# Zymomonas mobilis Heat-inducible transcription repressor HrcA (hrcA)

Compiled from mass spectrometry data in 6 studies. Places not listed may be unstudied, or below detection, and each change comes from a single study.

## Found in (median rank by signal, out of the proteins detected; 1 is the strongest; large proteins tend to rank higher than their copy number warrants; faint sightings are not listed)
- cultured cells — rank 1000 of 1600 (3 studies, 860 to 1100)

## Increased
- cellobiose-adapted growth vs glucose growth, in cell pellets of Zymomonas mobilis ZM4 expressing Caulobacter crescentus glycosyl hydrolase GH3: 2.3x (n=3)
- 50% hydrolysate vs minimal medium, in Zymomonas mobilis ZM4 cultures grown anaerobically: 1.5x (n=3)
- 100% hydrolysate vs minimal medium, in Zymomonas mobilis ZM4 cultures grown anaerobically: 2.1x (n=3)
- 0.15 M isobutanol vs untreated minimal medium, in Zymomonas mobilis ZM4 cultures grown anaerobically: 3.1x (n=4)

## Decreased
- minimal vs rich medium, anaerobic, growth phase, in Zymomonas mobilis ZM4 cells grown in minimal medium with glucose vs Zymomonas mobilis ZM4 cells grown in rich medium with glucose: 2.4x (n=3)
- minimal vs rich medium, anaerobic, stationary phase, in Zymomonas mobilis ZM4 cells grown in minimal medium with glucose vs Zymomonas mobilis ZM4 cells grown in rich medium with glucose: 1.8x (n=3)